**dars2 (Aspartate--tRNA ligase, mitochondrial), Danio rerio**

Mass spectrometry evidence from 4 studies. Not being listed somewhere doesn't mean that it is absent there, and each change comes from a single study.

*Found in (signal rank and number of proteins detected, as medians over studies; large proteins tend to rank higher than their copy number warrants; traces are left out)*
- ventricle [#1200 of 5000 (1 study)]
- atrium [#1700 of 5300 (1 study)]
- PAC2 cells [#3100 of 6400 (1 study)]
- sperm [#2700 of 4700 (1 study)]
- larval trunk [#4000 of 6800 (1 study)]